Mus musculus Probable N-acetyltransferase family 8 member 5 (Nat8f5) [Q9QXS8]

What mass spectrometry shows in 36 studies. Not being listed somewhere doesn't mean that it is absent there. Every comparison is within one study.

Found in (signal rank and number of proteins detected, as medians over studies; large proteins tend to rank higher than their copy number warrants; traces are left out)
* liver | #2100 of 6000 (23 studies, middle half 1800 to 2900)
* kidney | #2300 of 6600 (7 studies, 1800 to 4800)
* intestine | #2700 of 8000 (1 study)
* kidney tubules | #2500 of 6100 (2 studies, 1700 to 3300)
* hepatocytes | #3000 of 5400 (2 studies, 1400 to 4500)
* pancreas | #3600 of 7400 (2 studies, 3100 to 4200)
* small intestine epithelium | #3300 of 4900 (1 study)
* brain | #5900 of 11000 (1 study)

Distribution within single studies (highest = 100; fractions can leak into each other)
* kidney 100, liver 74, brain 30

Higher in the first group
* liver of mice fed a choline-deficient, L-amino acid-defined, high-fat diet | CGI-58 ASO vs control ASO, both on CDAHFD | 1.6-fold (n=6)
* liver of male C57BL/6 mice | NPLC0393 vs no NPLC0393, both with CCl4 | 1.7-fold (n=3)

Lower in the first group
* duodenum of adult MCPT5WT x ST2f/f littermate control mice | Hpb infection (day 14) vs naive, in control mice | 3.1-fold (n=4)
* duodenum of adult MCPT5Cre x ST2f/f mast cell ST2 conditional knockout mice | Hpb infection (day 14) vs naive, in mast cell ST2 cKO mice | 2.2-fold (n=4)
* kidney of adult mice | unilateral ureteral obstruction vs sham operation | quantified only in Sham (n=5)
* kidney of male mice | methionine-deprived diet vs control diet, both after ischemia-reperfusion injury | 1.6-fold (n=3)
* liver of mice | CDAHFD vs regular chow | 1.8-fold (n=6)
* liver of male C57BL/6 mice | CCl4 vs olive oil control | 1.8-fold (n=3)
* liver tissue of adult male C57BL/6N mice on a high-fat diet vs liver tissue of adult male C57BL/6N mice on a chow diet | high-fat diet vs chow diet, both vehicle-treated | 3.1-fold (n=3)
* ultrapure mitochondria isolated from liver of adult male C57BL/6N mice on a high-fat diet vs ultrapure mitochondria isolated from liver of adult male C57BL/6N mice on a chow diet | high-fat diet vs chow diet, both vehicle-treated | 2.5-fold (n=3)
* liver of mice | advanced NASH (fibrotic) vs normal | 1.8-fold (n=8)
* liver of adult male CD2F1 mice | C26 tumour-bearing cachexia vs PBS control, both vehicle-treated | 1.9-fold (n=4)
* liver of mice | high-fat diet vs normal chow diet | 3.6-fold (n=8)

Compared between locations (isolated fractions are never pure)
* Mus musculus | villi vs crypts, both pair-fed | quantified only in Villi pair-fed (n=7)
* Mus musculus | kidney vs brain | 3.2-fold higher (n=2)
* Mus musculus nuclear extract | kidney vs liver, ZT7 | 2.4-fold lower (n=3)
* Mus musculus | liver vs brain | 2.4-fold higher (n=2)